Mus musculus Integrin alpha-2 (Itga2)

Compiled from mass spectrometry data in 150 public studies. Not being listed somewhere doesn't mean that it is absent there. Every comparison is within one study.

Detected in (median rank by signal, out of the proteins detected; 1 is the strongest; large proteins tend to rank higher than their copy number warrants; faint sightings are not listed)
- pulmonary artery smooth muscle cells: rank 140 of 2200 (1 study)
- colon epithelium (Mus musculus with Citrobacter rodentium): rank 430 of 6300 (1 study)
- lung adenocarcinoma cells: rank 500 of 5500 (1 study)
- KPK cells: rank 460 of 3700 (1 study)
- intestinal organoids: rank 660 of 4600 (3 studies, 560 to 1300)
- intestinal crypt (Paneth cell-enriched): rank 330 of 1000 (1 study)
- podocytes: rank 650 of 3500 (1 study)
- natural killer cells: rank 750 of 4600 (1 study)
- blood basophils: rank 670 of 3700 (1 study)
- colon epithelial cells: rank 790 of 4700 (5 studies, 680 to 1400)
- glomeruli: rank 1300 of 9700 (1 study)
- hepatoma cells: rank 1300 of 8600 (1 study)
- intestinal epithelial cells: rank 1200 of 7300 (1 study)
- AML12 cells: rank 920 of 4100 (3 studies, 560 to 2400)
- small cell lung cancer cells: rank 1100 of 5700 (1 study)
- KP-1 cells: rank 930 of 3600 (1 study)
- iKras PDAC cells: rank 1200 of 5100 (1 study)
- large intestine: rank 1500 of 7300 (1 study)
- intestinal crypts: rank 1100 of 3800 (2 studies, 680 to 1500)
- lung tumor-derived cells: rank 760 of 1800 (1 study)
- kidney glomerulus: rank 1700 of 8800 (1 study)
- blood plasma: rank 690 of 1400 (3 studies, 550 to 770)
- dorsal root ganglion: rank 1800 of 7900 (3 studies, 1400 to 2300)
- pancreatic cancer organoids: rank 1500 of 5100 (1 study)
- proximal colon: rank 1600 of 5900 (1 study)
- intestinal villus: rank 680 of 1000 (1 study)
- pancreatic cancer cells: rank 1800 of 7100 (1 study)
- granulosa cells: rank 1300 of 3200 (1 study)
- small intestine epithelium: rank 1500 of 4200 (2 studies, 1400 to 1600)
- jejunum: rank 1700 of 5400 (3 studies, 900 to 2100)
- ileum: rank 1900 of 6100 (1 study)
- full-grown oocytes: rank 1600 of 3800 (2 studies, 1200 to 2000)
- lung: rank 1900 of 5700 (17 studies, middle half 1600 to 2500)
- Paneth cells: rank 1800 of 4600 (1 study)
- colon: rank 1700 of 3700 (10 studies, middle half 1500 to 2000)
- distal colon: rank 2100 of 6000 (1 study)
- Paneth cells (Mus musculus with Salmonella enterica): rank 1900 of 4600 (1 study)
- blood myeloid cells: rank 2200 of 6000 (1 study)
- small intestine: rank 2400 of 6000 (2 studies, 2300 to 2400)
- mIMCD-3 cells: rank 2200 of 5100 (2 studies, 1100 to 3400)
- ovary: rank 2600 of 6900 (2 studies, 1800 to 3500)
- bone marrow: rank 2800 of 7600 (2 studies, 2300 to 3200)
- sciatic nerve: rank 2800 of 6700 (4 studies, 1600 to 3700)
- Hepa 1-6 cells: rank 2700 of 6100 (2 studies, 2200 to 3100)
- cecum: rank 2200 of 4200 (1 study)
- oocytes: rank 1800 of 2800 (2 studies, 1200 to 2500)
- bEnd.3 cells: rank 2600 of 5300 (2 studies, 2000 to 3200)
- peritoneal mast cells: rank 2500 of 4700 (1 study)
- pancreatic islets: rank 3300 of 8400 (3 studies, 2400 to 5500)
- lineage-negative bone marrow cells: rank 2300 of 4000 (1 study)
- tendon: rank 2000 of 3000 (2 studies, 1500 to 2500)
- intestine: rank 2900 of 6000 (4 studies, 1200 to 3100)
- glomerulus: rank 2700 of 5100 (4 studies, 1400 to 4000)
- spleen: rank 3300 of 7500 (9 studies, middle half 2700 to 3500)
- lens: rank 2200 of 3200 (1 study)
- embryonic fibroblasts: rank 3200 of 6500 (4 studies, 2000 to 5800)
- lung tumor: rank 2900 of 5500 (1 study)
- stomach: rank 3500 of 7700 (2 studies, 3200 to 3700)
- bone marrow inflammatory monocytes: rank 3300 of 6700 (1 study)
- pericytes: rank 3000 of 5000 (1 study)
- calvaria: rank 2900 of 4600 (1 study)
- thoracic aorta: rank 3800 of 7900 (1 study)
- cortical cultures: rank 2900 of 4200 (1 study)
- heart: rank 3700 of 5900 (3 studies, 2600 to 5000)
- femur: rank 3900 of 6200 (1 study)
- embryo head: rank 4300 of 7400 (1 study)
- forearm bone: rank 4100 of 6400 (1 study)
- right atrium: rank 3800 of 5500 (1 study)
- cardiac outflow tract: rank 4100 of 6200 (1 study)
- mammary xenograft tumor (Homo sapiens with Mus musculus): rank 4800 of 8100 (1 study)
- lung fibroblasts: rank 4600 of 7100 (1 study)
- CD4+ T cells: rank 4600 of 7100 (2 studies)

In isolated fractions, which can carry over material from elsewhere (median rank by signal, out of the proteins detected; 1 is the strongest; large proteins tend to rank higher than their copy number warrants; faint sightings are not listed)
- pancreatic cancer cells, cell surface: rank 3 of 590 (1 study)
- 4T1 cells, microvesicles: rank 14 of 460 (1 study)
- 4T1 cells, small extracellular vesicles: rank 100 of 3300 (2 studies, 83 to 120)
- 4T1 cells, extracellular vesicles: rank 67 of 1100 (1 study)
- dermal microvascular endothelial cells, extracellular vesicles: rank 230 of 3300 (1 study)
- 4T1 cells, big extracellular vesicles: rank 120 of 620 (1 study)
- blood plasma, extracellular vesicles: rank 130 of 670 (1 study)
- spleen, integral membranes: rank 260 of 2200 (1 study)
- lung, extracellular vesicles: rank 330 of 2600 (1 study)
- tail tendon, soluble fraction: rank 470 of 2600 (1 study)
- intestine, integral membranes: rank 410 of 1900 (1 study)
- placenta, extracellular vesicles: rank 330 of 1200 (1 study)
- lung, integral membranes: rank 450 of 2200 (1 study)
- intestinal organoids, mitochondria: rank 520 of 2700 (1 study)
- dental epithelium, nucleus: rank 490 of 2000 (1 study)
- heart, mitochondria: rank 520 of 2000 (1 study)
- 8661 pancreatic cancer cells, culture medium: rank 640 of 2600 (1 study)
- iKras PDAC cells, RNA-bound proteins (OOPS interface): rank 600 of 2200 (1 study)
- T-cell blasts, T-cell immunological synaptosomes: rank 800 of 3300 (1 study)
- iKras PDAC cells, OOPS organic phase: rank 800 of 2800 (1 study)

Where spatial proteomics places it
- plasma membrane: kidney

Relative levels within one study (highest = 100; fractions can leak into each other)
- intestinal crypt (Paneth cell-enriched) 100, intestinal villus 33, intestinal smooth muscle 21
- lung 100
- large intestine 100, lung 90, small intestine 49, spleen 42, down to gonadal adipose tissue 9
- dorsal root ganglion 100, sciatic nerve 85, paw skin 25
- fractions of 4T1 cells: motile vesicles 100, 2800 g pellet 77, large extracellular vesicles 67, small extracellular vesicles 66, down to blebbisomes 49

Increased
- Compound 27 Elovl1 inhibitor (5 days) vs vehicle — cytoplasmic fraction of bone marrow cells from INR leukemic mice co-cultured with bone marrow endothelial cells — 3.6× (n=3)
- Compound 27 Elovl1 inhibitor (7 days) vs vehicle — membrane fraction of bone marrow cells from INR leukemic mice co-cultured with bone marrow endothelial cells — 3.5× (n=3)
- Dot1l knockout vs wild type — mouse CD8 T cells activated and expanded in culture for 8 days — 2.5× (n=4)
- SGC-0946 vs DMSO — mouse CD8 T cells activated and expanded in culture for 8 days — 1.6× (n=4)
- Ctu1 knockout vs control, both with 50 nM rapamycin — mouse EPP2 pancreatic cancer cells with doxycycline-induced Cas9 — 3× (n=5)
- Elp3 knockout vs control, both with 50 nM rapamycin — mouse EPP2 pancreatic cancer cells with doxycycline-induced Cas9 — 4.2× (n=5)
- 50 nM rapamycin (40 h) vs DMSO in Ctu1 knockout cells — mouse EPP2 pancreatic cancer cells with doxycycline-induced Cas9 — 3.4× (n=5)
- 50 nM rapamycin (40 h) vs DMSO in Elp3 knockout cells — mouse EPP2 pancreatic cancer cells with doxycycline-induced Cas9 — 3.8× (n=5)
- Kras G12D induction (doxycycline 24 h) vs uninduced — RNA-crosslinked protein interface fraction (OOPS) of mouse iKras pancreatic ductal adenocarcinoma cells — 1.5× (n=6)
- Kras G12D induction (doxycycline 24 h) vs uninduced — organic phase (non-RNA-bound) protein fraction (OOPS) of mouse iKras pancreatic ductal adenocarcinoma cells — 1.5× (n=8)
- postnatal day 15 vs day 10 — oocytes isolated from mouse ovaries — quantified only in P15 (n=6)
- cerulein-induced acute pancreatitis vs sham — pancreas of mice — 2.1× (n=6)
- smooth muscle-specific LRP1 knockout vs wild type — superior mesenteric artery of 14-week-old mice — quantified only in LRP1 knockout (n=4)

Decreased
- obese vs lean mice, ultracentrifugation-isolated AdEVs — adipocyte-derived extracellular vesicles from epididymal white adipose tissue of male C57BL/6J mice, isolated by ultracentrifugation — quantified only in lean UC (n=4)
- blastocyst vs full-grown oocyte — blastocysts from C57BL/6J female x PWK/PhJ male mice, cultured in vitro from 8-cell embryos vs full-grown oocytes of C57BL/6J female mice — quantified only in Full-grown oocyte (n=2)
- 5 days after Trypanosoma brucei brucei infection vs before infection, in control Black mice — blood plasma of C57BL/6 (Black) mice — quantified only in Black, uninfected (n=4)
- differentiated enterocyte-like state (Wnt inhibition with IWP-2) vs crypt-like state (Wnt stimulation with CHIR99021) — mini-gut organoids grown from mouse Lgr5+ intestinal stem cells in Matrigel — 2× (n=3)
- differentiated (Wnt inhibition, IWP-2) vs crypt-like (Wnt stimulation, CHIR99021) — mini-gut organoids grown in Matrigel from mouse Lgr5+ intestinal stem cells — 2× (n=3)
- 4 weeks vs 1 week of age — kidney of C57BL/6J mice — 2.3× (n=10)
- Slc33a1 knockout with empty vector vs Slc33a1 cDNA add-back — Slc33a1 knockout KPK mouse lung cancer cells — 2.4× (n=3)
- lorlatinib vs DMSO — mouse lung tumor-derived cells expressing Eml4-Alk variant 1 — 2.8× (n=4)
- IL-4 vs untreated — cultured primary mouse mast cells — quantified only in untreated (n=4)
- IL-4 and IL-33 vs untreated — cultured primary mouse mast cells — quantified only in untreated (n=4)
- IgE, IL-4 and IL-33 vs untreated — cultured primary mouse mast cells — quantified only in untreated (n=4)
- 4F mini-oocytes (day 21) vs in vivo fully grown oocytes — oocyte-like cells (mini-oocytes) induced in culture from mouse embryonic stem cells vs fully grown oocytes collected from ovaries of mice — quantified only in In vivo oocytes (n=3)
- 8F mini-oocytes (day 21) vs in vivo fully grown oocytes — oocyte-like cells (mini-oocytes) induced in culture from mouse embryonic stem cells vs fully grown oocytes collected from ovaries of mice — quantified only in In vivo oocytes (n=3)
- IRE1 knockout vs wild type — murine T cells — 1.9× (n=3)

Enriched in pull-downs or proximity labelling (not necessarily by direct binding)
- anti-IgLON5 antibody-induced IgLON5 cluster proximity labeling vs control IgG labeling — primary hippocampal neurons from wild-type neonatal mice cultured to DIV12, biotinylated by antibody-guided proximity labeling — quantified only in anti-IgLON5 (n=4)

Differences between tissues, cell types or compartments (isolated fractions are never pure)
- MoVes vs small EVs — extracellular vesicles from mouse 4T1 breast cancer cells — 1.7× higher (n=3)
- brain capillary fraction vs whole brain lysate — Mus musculus — 7.9× higher (n=4)
- distal vs proximal colon epithelium — Mus musculus — 3.3× lower (n=4)
- dorsal spinal cord vs dorsal root ganglia — Mus musculus — quantified only in DRG (n=6)
- crypt region (Paneth cell-enriched) vs villi — laser-capture microdissected regions of mouse small intestine — 2.6× higher (n=3)
- crypt region (Paneth cell-enriched) vs smooth muscle — laser-capture microdissected regions of mouse small intestine — 4.9× higher (n=3)
- lung vs kidney — Mus musculus — quantified only in lung (n=3)
- lung vs liver, ZT7 — Mus musculus nuclear extract — quantified only in Lung ZT7 (n=3)
- lung vs liver, ZT10 — Mus musculus nuclear extract — quantified only in Lung ZT10 (n=3)
- sorted mast cells vs total peritoneal exudate cells — Mus musculus — 11× higher (n=6)
- podocytes vs endothelial cells — Mus musculus — 11× higher (n=5)